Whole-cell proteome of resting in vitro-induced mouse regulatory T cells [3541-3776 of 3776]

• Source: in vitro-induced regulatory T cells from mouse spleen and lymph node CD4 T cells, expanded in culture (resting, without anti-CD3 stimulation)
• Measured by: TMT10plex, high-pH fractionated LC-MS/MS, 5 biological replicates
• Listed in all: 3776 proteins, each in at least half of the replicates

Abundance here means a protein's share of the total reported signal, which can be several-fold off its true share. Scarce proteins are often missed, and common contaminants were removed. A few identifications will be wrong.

| Rank | Gene | Description | Share (ppm) | Seen in |
| --- | --- | --- | --- | --- |
| 3541 | Morc3 | MORC family CW-type zinc finger protein 3 | 15 | 5/5 |
| 3542 | Chkb | Choline/ethanolamine kinase | 15 | 5/5 |
| 3543 | Cd80 | T-lymphocyte activation antigen CD80 | 15 | 5/5 |
| 3544 | Rassf7 | Ras association domain-containing protein 7 | 15 | 5/5 |
| 3545 | Aff1 | AF4/FMR2 family member 1 | 15 | 5/5 |
| 3546 | Fam117b | Protein FAM117B | 15 | 5/5 |
| 3547 | Lat | Linker for activation of T-cells family member 1 | 15 | 5/5 |
| 3548 | Stag1 | Cohesin subunit SA-1 | 15 | 5/5 |
| 3549 | Setd5 | Histone-lysine N-methyltransferase SETD5 | 15 | 5/5 |
| 3550 | Hook2 | Protein Hook homolog 2 | 15 | 5/5 |
| 3551 | Get3 | ATPase GET3 | 15 | 5/5 |
| 3552 | Gpsm3 | G-protein-signaling modulator 3 | 15 | 5/5 |
| 3553 | Riok1 | Serine/threonine-protein kinase RIO1 | 15 | 5/5 |
| 3554 | Rplp2 | Large ribosomal subunit protein P2 | 15 | 5/5 |
| 3555 | Rps15 | Small ribosomal subunit protein uS19 | 15 | 5/5 |
| 3556 | Hexim2 | Protein HEXIM2 | 15 | 5/5 |
| 3557 | Znf574 | Zinc finger protein 574 | 15 | 5/5 |
| 3558 | Sars2 | Serine--tRNA ligase, mitochondrial | 15 | 5/5 |
| 3559 | Dbr1 | Lariat debranching enzyme | 15 | 5/5 |
| 3560 | Rpn2 | Dolichyl-diphosphooligosaccharide--protein glycosyltransferase subunit 2 | 15 | 5/5 |
| 3561 | Obi1 | ORC ubiquitin ligase 1 | 14 | 5/5 |
| 3562 | Acox3 | Peroxisomal acyl-coenzyme A oxidase 3 | 14 | 5/5 |
| 3563 | Plaur | Urokinase plasminogen activator surface receptor | 14 | 5/5 |
| 3564 | Fbrs | Probable fibrosin-1 | 14 | 5/5 |
| 3565 | Traf2 | TNF receptor-associated factor 2 | 14 | 5/5 |
| 3566 | Clic4 | Chloride intracellular channel protein 4 | 14 | 5/5 |
| 3567 | Dctn6 | Dynactin subunit 6 | 14 | 5/5 |
| 3568 | Galnt6 | Polypeptide N-acetylgalactosaminyltransferase 6 | 14 | 5/5 |
| 3569 | Pld3 | 5'-3' exonuclease PLD3 | 14 | 5/5 |
| 3570 | Fam177a1 | Protein FAM177A1 | 14 | 5/5 |
| 3571 | Txlng | Gamma-taxilin | 14 | 5/5 |
| 3572 | Necap2 | Adaptin ear-binding coat-associated protein 2 | 14 | 5/5 |
| 3573 | Sapcd2 | Suppressor APC domain-containing protein 2 | 14 | 5/5 |
| 3574 | Paxip1 | PAX-interacting protein 1 | 14 | 5/5 |
| 3575 | Tmed8 | Protein TMED8 | 14 | 5/5 |
| 3576 | Med17 | Mediator of RNA polymerase II transcription subunit 17 | 14 | 5/5 |
| 3577 | Znf524 | Zinc finger protein 524 | 14 | 5/5 |
| 3578 | Stx11 | Syntaxin-11 | 14 | 5/5 |
| 3579 | Tasor2 | Protein TASOR 2 | 14 | 5/5 |
| 3580 | Cdkn1a | Cyclin-dependent kinase inhibitor 1 | 14 | 5/5 |
| 3581 | Skic2 | Superkiller complex protein 2 | 14 | 5/5 |
| 3582 | Emg1 | Ribosomal RNA small subunit methyltransferase NEP1 | 14 | 5/5 |
| 3583 | Pdcl3 | Phosducin-like protein 3 | 14 | 5/5 |
| 3584 | Tex264 | Testis-expressed protein 264 homolog | 14 | 5/5 |
| 3585 | Pdpk1 | 3-phosphoinositide-dependent protein kinase 1 | 14 | 5/5 |
| 3586 | Eloc | Elongin-C | 14 | 5/5 |
| 3587 | Cep97 | Centrosomal protein of 97 kDa | 14 | 5/5 |
| 3588 | Znf263 | Zinc finger protein 263 | 13 | 5/5 |
| 3589 | Ube2z | Ubiquitin-conjugating enzyme E2 Z | 13 | 5/5 |
| 3590 | Btf3l4 | Transcription factor BTF3 homolog 4 | 13 | 5/5 |
| 3591 | Dhrs13 | Dehydrogenase/reductase SDR family member 13 | 13 | 5/5 |
| 3592 | Rad54l2 | Helicase ARIP4 | 13 | 5/5 |
| 3593 | Cept1 | Choline/ethanolaminephosphotransferase 1 | 13 | 5/5 |
| 3594 | Grb7 | Growth factor receptor-bound protein 7 | 13 | 5/5 |
| 3595 | Rigi | Antiviral innate immune response receptor RIG-I | 13 | 5/5 |
| 3596 | Papss2/Papss1 | Bifunctional 3'-phosphoadenosine 5'-phosphosulfate synthase 2 | 13 | 5/5 |
| 3597 | Acbd5 | Acyl-CoA-binding domain-containing protein 5 | 13 | 5/5 |
| 3598 | Vac14 | Protein VAC14 homolog | 13 | 5/5 |
| 3599 | Cables2 | CDK5 and ABL1 enzyme substrate 2 | 13 | 5/5 |
| 3600 | Idh3b | Isocitrate dehydrogenase | 13 | 5/5 |
| 3601 | Mrps23 | Small ribosomal subunit protein mS23 | 13 | 5/5 |
| 3602 | Cd8a | T-cell surface glycoprotein CD8 alpha chain | 13 | 5/5 |
| 3603 | Lgalsl | Galectin-related protein | 13 | 5/5 |
| 3604 | Nup50 | Nuclear pore complex protein Nup50 | 13 | 5/5 |
| 3605 | Rb1cc1 | RB1-inducible coiled-coil protein 1 | 13 | 5/5 |
| 3606 | Iqgap2 | Ras GTPase-activating-like protein IQGAP2 | 13 | 5/5 |
| 3607 | Fryl | FRY like transcription coactivator | 13 | 5/5 |
| 3608 | Tspyl1 | Testis-specific Y-encoded-like protein 1 | 13 | 5/5 |
| 3609 | Mpst | 3-mercaptopyruvate sulfurtransferase | 12 | 5/5 |
| 3610 | Ifi211/Ifi205a | Interferon-activable protein 211 | 12 | 5/5 |
| 3611 | Psrc1 | Proline/serine-rich coiled-coil protein 1 | 12 | 5/5 |
| 3612 | Eme1 | Structure-specific endonuclease subunit EME1 | 12 | 5/5 |
| 3613 | Nedd9 | Enhancer of filamentation 1 | 12 | 5/5 |
| 3614 | Capn15 | Calpain-15 | 12 | 5/5 |
| 3615 | Sap30bp | SAP30-binding protein | 12 | 5/5 |
| 3616 | Atxn7l3 | Ataxin-7-like protein 3 | 12 | 5/5 |
| 3617 | Gnai3 | Guanine nucleotide-binding protein G(i) subunit alpha-3 | 12 | 5/5 |
| 3618 | Rnf5 | E3 ubiquitin-protein ligase RNF5 | 12 | 5/5 |
| 3619 | Lsm14b | Protein LSM14 homolog B | 12 | 5/5 |
| 3620 | Dhx8 | ATP-dependent RNA helicase DHX8 | 12 | 5/5 |
| 3621 | Scly | Selenocysteine lyase | 12 | 5/5 |
| 3622 | Phax | Phosphorylated adapter RNA export protein | 12 | 5/5 |
| 3623 | Ppm1b | Protein phosphatase 1B | 12 | 5/5 |
| 3624 | Mrps31 | Small ribosomal subunit protein mS31 | 12 | 5/5 |
| 3625 | Taf8 | Transcription initiation factor TFIID subunit 8 | 12 | 5/5 |
| 3626 | Abcg2 | Broad substrate specificity ATP-binding cassette transporter ABCG2 | 12 | 5/5 |
| 3627 | Msto1 | Protein misato homolog 1 | 12 | 5/5 |
| 3628 | Bub1b | Mitotic checkpoint serine/threonine-protein kinase BUB1 beta | 12 | 5/5 |
| 3629 | Nup43 | Nucleoporin Nup43 | 12 | 5/5 |
| 3630 | Dtx3l | E3 ubiquitin-protein ligase DTX3L | 12 | 5/5 |
| 3631 | Siva1 | Apoptosis regulatory protein Siva | 12 | 5/5 |
| 3632 | Usp48 | Ubiquitin carboxyl-terminal hydrolase 48 | 12 | 5/5 |
| 3633 | Arid5a | AT-rich interactive domain-containing protein 5A | 12 | 5/5 |
| 3634 | Aurkb | Aurora kinase B | 12 | 5/5 |
| 3635 | Pgrmc2 | Membrane-associated progesterone receptor component 2 | 12 | 5/5 |
| 3636 | Hvcn1 | Voltage-gated hydrogen channel 1 | 12 | 5/5 |
| 3637 | Senp6 | Sentrin-specific protease 6 | 12 | 5/5 |
| 3638 | Lims1/Lims2 | LIM and senescent cell antigen-like-containing domain protein 1 | 12 | 5/5 |
| 3639 | Aftph | Aftiphilin | 12 | 5/5 |
| 3640 | Pdcd1 | Programmed cell death protein 1 | 12 | 5/5 |
| 3641 | Kdm3a | Lysine-specific demethylase 3A | 11 | 5/5 |
| 3642 | Coq8b | Atypical kinase COQ8B, mitochondrial | 11 | 5/5 |
| 3643 | Rpusd4 | Pseudouridylate synthase RPUSD4, mitochondrial | 11 | 5/5 |
| 3644 | Heatr5b | HEAT repeat-containing protein 5B | 11 | 5/5 |
| 3645 | Mrpl43 | Large ribosomal subunit protein mL43 | 11 | 5/5 |
| 3646 | Osbpl8 | Oxysterol-binding protein-related protein 8 | 11 | 5/5 |
| 3647 | Zscan26 | Zinc finger and SCAN domain-containing protein 26 | 11 | 5/5 |
| 3648 | Egr2 | E3 SUMO-protein ligase EGR2 | 11 | 5/5 |
| 3649 | Mrpl23 | Large ribosomal subunit protein uL23m | 11 | 5/5 |
| 3650 | Zfp36l1 | mRNA decay activator protein ZFP36L1 | 11 | 5/5 |
| 3651 | Eif2b2 | Translation initiation factor eIF2B subunit beta | 11 | 5/5 |
| 3652 | Kif20b | Kinesin-like protein KIF20B | 11 | 5/5 |
| 3653 | Grap | GRB2-related adapter protein | 11 | 5/5 |
| 3654 | Fam117a | Protein FAM117A | 11 | 5/5 |
| 3655 | Parp9 | Protein mono-ADP-ribosyltransferase PARP9 | 11 | 5/5 |
| 3656 | Znf467 | Zinc finger protein 467 | 11 | 5/5 |
| 3657 | Bsdc1 | BSD domain-containing protein 1 | 11 | 5/5 |
| 3658 | Slc12a9 | Solute carrier family 12 member 9 | 11 | 5/5 |
| 3659 | Rab3ip | Rab-3A-interacting protein | 11 | 5/5 |
| 3660 | Adam9 | Disintegrin and metalloproteinase domain-containing protein 9 | 11 | 5/5 |
| 3661 | Midn | Midnolin | 11 | 5/5 |
| 3662 | Arhgef12 | Rho guanine nucleotide exchange factor 12 | 11 | 5/5 |
| 3663 | Polr1f | DNA-directed RNA polymerase I subunit RPA43 | 11 | 5/5 |
| 3664 | Emc6 | ER membrane protein complex subunit 6 | 11 | 5/5 |
| 3665 | Chaf1b | Chromatin assembly factor 1 subunit B | 11 | 5/5 |
| 3666 | Grwd1 | Glutamate-rich WD repeat-containing protein 1 | 11 | 5/5 |
| 3667 | Maml1 | Mastermind-like protein 1 | 11 | 5/5 |
| 3668 | Atg2b | Autophagy-related protein 2 homolog B | 11 | 5/5 |
| 3669 | Etv6 | Transcription factor ETV6 | 11 | 5/5 |
| 3670 | Timm23 | Mitochondrial import inner membrane translocase subunit Tim23 | 11 | 5/5 |
| 3671 | Mettl23/Kcnk13 | Histone-arginine methyltransferase METTL23 | 10 | 5/5 |
| 3672 | Dyrk1a | Dual specificity tyrosine-phosphorylation-regulated kinase 1A | 10 | 5/5 |
| 3673 | F8a1 | 40-kDa huntingtin-associated protein | 10 | 5/5 |
| 3674 | Gle1 | mRNA export factor GLE1 | 10 | 5/5 |
| 3675 | Uckl1 | Uridine-cytidine kinase-like 1 | 10 | 4/5 |
| 3676 | Mtmr12 | Myotubularin-related protein 12 | 10 | 5/5 |
| 3677 | Stx7 | Syntaxin-7 | 10 | 5/5 |
| 3678 | Dnajc1 | DnaJ homolog subfamily C member 1 | 10 | 5/5 |
| 3679 | Snx20/Snx21 | Sorting nexin-20 | 10 | 5/5 |
| 3680 | Fbxo5 | F-box only protein 5 | 10 | 5/5 |
| 3681 | Plxnd1 | Plexin-D1 | 10 | 5/5 |
| 3682 | Znf106 | Zinc finger protein 106 | 10 | 5/5 |
| 3683 | Tnfrsf9 | Tumor necrosis factor receptor superfamily member 9 | 9.9 | 5/5 |
| 3684 | Ppp6r3 | Serine/threonine-protein phosphatase 6 regulatory subunit 3 | 9.9 | 5/5 |
| 3685 | Higd1a | HIG1 domain family member 1A, mitochondrial | 9.9 | 5/5 |
| 3686 | Ndufa5 | NADH dehydrogenase [ubiquinone] 1 alpha subcomplex subunit 5 | 9.9 | 5/5 |
| 3687 | Ess2 | Splicing factor ESS-2 homolog | 9.8 | 5/5 |
| 3688 | Tob2 | Protein Tob2 | 9.7 | 5/5 |
| 3689 | Jmjd6 | Bifunctional arginine demethylase and lysyl-hydroxylase JMJD6 | 9.6 | 5/5 |
| 3690 | Shprh | E3 ubiquitin-protein ligase SHPRH | 9.5 | 5/5 |
| 3691 | Znrd2 | Protein ZNRD2 | 9.5 | 5/5 |
| 3692 | Tfpt | TCF3 fusion partner homolog | 9.4 | 5/5 |
| 3693 | Pvr | Poliovirus receptor | 9.3 | 5/5 |
| 3694 | Simc1 | SUMO-interacting motif-containing protein 1 | 9.2 | 5/5 |
| 3695 | Gclc | Glutamate--cysteine ligase catalytic subunit | 9.2 | 5/5 |
| 3696 | Wdr59 | GATOR2 complex protein WDR59 | 9 | 5/5 |
| 3697 | Cdc40 | Pre-mRNA-processing factor 17 | 9 | 5/5 |
| 3698 | Clk3 | Dual specificity protein kinase CLK3 | 9 | 5/5 |
| 3699 | Actr1b | Beta-centractin | 8.9 | 5/5 |
| 3700 | Atp6v1d | V-type proton ATPase subunit D | 8.9 | 5/5 |
| 3701 | Tprg1l | Tumor protein p63-regulated gene 1-like protein | 8.8 | 5/5 |
| 3702 | Pkn2 | Serine/threonine-protein kinase N2 | 8.7 | 5/5 |
| 3703 | Cops7b | COP9 signalosome complex subunit 7b | 8.7 | 5/5 |
| 3704 | Recql5 | ATP-dependent DNA helicase Q5 | 8.6 | 5/5 |
| 3705 | Inppl1 | Phosphatidylinositol 3,4,5-trisphosphate 5-phosphatase 2 | 8.4 | 5/5 |
| 3706 | Kifbp | KIF-binding protein | 8.3 | 5/5 |
| 3707 | Cenpe | Centromere-associated protein E | 8.2 | 5/5 |
| 3708 | Btaf1 | B-TFIID TATA-box binding protein associated factor 1 | 8.2 | 5/5 |
| 3709 | Nckipsd | NCK-interacting protein with SH3 domain | 8.1 | 5/5 |
| 3710 | Ddx28 | Probable ATP-dependent RNA helicase DDX28 | 8.1 | 5/5 |
| 3711 | Fahd2a | Oxaloacetate tautomerase Fahd2a, mitochondrial | 8.1 | 5/5 |
| 3712 | Smad4 | Mothers against decapentaplegic homolog 4 | 8.1 | 5/5 |
| 3713 | Larp1b | La ribonucleoprotein 1B | 8.1 | 5/5 |
| 3714 | Bora | Protein aurora borealis | 8 | 5/5 |
| 3715 | Lag3 | Lymphocyte activation gene 3 protein | 8 | 5/5 |
| 3716 | Slc7a6os | Probable RNA polymerase II nuclear localization protein SLC7A6OS | 7.8 | 5/5 |
| 3717 | Hspbap1 | HSPB1-associated protein 1 | 7.8 | 5/5 |
| 3718 | Nrde2 | Nuclear exosome regulator NRDE2 | 7.8 | 5/5 |
| 3719 | Zfp512b | Zinc finger protein 512B | 7.7 | 5/5 |
| 3720 | Med1 | Mediator of RNA polymerase II transcription subunit 1 | 7.6 | 5/5 |
| 3721 | Tapt1 | Transmembrane anterior posterior transformation protein 1 | 7.6 | 5/5 |
| 3722 | Tango6 | Transport and Golgi organization protein 6 homolog | 7.5 | 5/5 |
| 3723 | Rxrb | Retinoic acid receptor RXR-beta | 7.5 | 5/5 |
| 3724 | Ell2 | RNA polymerase II elongation factor ELL2 | 7.3 | 5/5 |
| 3725 | Clpb | Mitochondrial disaggregase | 7.3 | 5/5 |
| 3726 | Bcr | Breakpoint cluster region protein | 7.2 | 5/5 |
| 3727 | Arfip1 | Arfaptin-1 | 6.9 | 5/5 |
| 3728 | Znf652 | Zinc finger protein 652 | 6.9 | 5/5 |
| 3729 | Rab34 | Ras-related protein Rab-34 | 6.8 | 5/5 |
| 3730 | Dsp | Desmoplakin | 6.8 | 5/5 |
| 3731 | Tomm40 | Mitochondrial import receptor subunit TOM40 homolog | 6.7 | 5/5 |
| 3732 | Ndel1 | Nuclear distribution protein nudE-like 1 | 6.6 | 5/5 |
| 3733 | Mcpt1 | Mast cell protease 1 | 6.6 | 4/5 |
| 3734 | Cand2 | Cullin-associated NEDD8-dissociated protein 2 | 6.3 | 5/5 |
| 3735 | Ier5 | Immediate early response gene 5 protein | 6.2 | 5/5 |
| 3736 | Pdcd6 | Programmed cell death protein 6 | 6.2 | 5/5 |
| 3737 | Hipk1 | Homeodomain-interacting protein kinase 1 | 6.2 | 5/5 |
| 3738 | Ccna2 | Cyclin-A2 | 6.1 | 5/5 |
| 3739 | Gpatch4 | G patch domain-containing protein 4 | 6 | 5/5 |
| 3740 | Fbxo3 | F-box only protein 3 | 5.9 | 5/5 |
| 3741 | Fam120c | Constitutive coactivator of PPAR-gamma-like protein 2 | 5.9 | 5/5 |
| 3742 | Smyd5 | Protein-lysine N-trimethyltransferase SMYD5 | 5.8 | 5/5 |
| 3743 | Cep350 | Centrosome-associated protein 350 | 5.7 | 5/5 |
| 3744 | Mt1 | Metallothionein-1 | 5.7 | 5/5 |
| 3745 | Emc4 | ER membrane protein complex subunit 4 | 5.6 | 5/5 |
| 3746 | Acot8 | Acyl-coenzyme A thioesterase 8 | 5.6 | 5/5 |
| 3747 | Rpl22l1 | Ribosomal protein eL22-like 1 | 5.4 | 5/5 |
| 3748 | Dalrd3 | DALR anticodon-binding domain-containing protein 3 | 5.3 | 5/5 |
| 3749 | Esyt2 | Extended synaptotagmin-2 | 5.2 | 5/5 |
| 3750 | Klhdc10 | Kelch domain-containing protein 10 | 5.1 | 5/5 |
| 3751 | Lcmt1 | Leucine carboxyl methyltransferase 1 | 5.1 | 5/5 |
| 3752 | Fam83g | Protein FAM83G | 5.1 | 5/5 |
| 3753 | Hspa2 | Heat shock-related 70 kDa protein 2 | 4.9 | 5/5 |
| 3754 | Ano8 | Anoctamin-8 | 4.7 | 5/5 |
| 3755 | Polr1h | DNA-directed RNA polymerase I subunit RPA12 | 4.5 | 5/5 |
| 3756 | Dtl | Denticleless protein homolog | 4.5 | 5/5 |
| 3757 | Ccdc51 | Mitochondrial potassium channel | 4.3 | 5/5 |
| 3758 | Maged1 | Melanoma-associated antigen D1 | 4.3 | 5/5 |
| 3759 | Ube2q1 | Ubiquitin-conjugating enzyme E2 Q1 | 4.3 | 4/5 |
| 3760 | Supt7l | STAGA complex 65 subunit gamma | 4.2 | 4/5 |
| 3761 | Haao | 3-hydroxyanthranilate 3,4-dioxygenase | 4.2 | 5/5 |
| 3762 | Anks1a | Ankyrin repeat and SAM domain-containing protein 1A | 3.6 | 5/5 |
| 3763 | Rufy3 | Protein RUFY3 | 3.6 | 5/5 |
| 3764 | Traf7 | E3 ubiquitin-protein ligase TRAF7 | 3.5 | 5/5 |
| 3765 | D030056L22Rik | Uncharacterized protein C9orf40 homolog | 3.3 | 5/5 |
| 3766 | Usp1 | Ubiquitin carboxyl-terminal hydrolase 1 | 2.7 | 5/5 |
| 3767 | Ints6l | Integrator complex subunit 6-like | 2.6 | 5/5 |
| 3768 | Tbc1d14 | TBC1 domain family member 14 | 2.5 | 5/5 |
| 3769 | Borcs6 | BLOC-1-related complex subunit 6 | 2.1 | 5/5 |
| 3770 | Inpp1 | Inositol polyphosphate 1-phosphatase | 2.1 | 5/5 |
| 3771 | Pmpcb | Mitochondrial-processing peptidase subunit beta | 1.6 | 4/5 |
| 3772 | Rnf126 | E3 ubiquitin-protein ligase RNF126 | 1.5 | 4/5 |
| 3773 | Trerf1 | Transcriptional-regulating factor 1 | 1.3 | 3/5 |
| 3774 | Qtrt1 | Queuine tRNA-ribosyltransferase catalytic subunit 1 | 1.3 | 3/5 |
| 3775 | Ehd1 | EH domain-containing protein 1 | 1.2 | 3/5 |
| 3776 | Rchy1 | RING finger and CHY zinc finger domain-containing protein 1 | 1 | 3/5 |